TCDM_07811 Large ribosomal subunit protein uL29m, Trypanosoma cruzi [V5B964]

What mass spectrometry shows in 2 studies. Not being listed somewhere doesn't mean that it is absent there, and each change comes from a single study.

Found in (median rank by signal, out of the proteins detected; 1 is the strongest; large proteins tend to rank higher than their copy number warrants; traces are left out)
cultured cells | rank 1700 of 3400 (2 studies, 1400 to 2100)
cultured cells (Trypanosoma cruzi with Rattus norvegicus) | rank 1700 of 3100 (1 study)

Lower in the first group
cell-derived trypomastigotes vs epimastigotes — Trypanosoma cruzi Sylvio X10 cell culture-derived trypomastigotes from infected H9-C2 cardiomyocyte cultures vs Trypanosoma cruzi Sylvio X10 epimastigotes from axenic culture — 1.5x (n=4)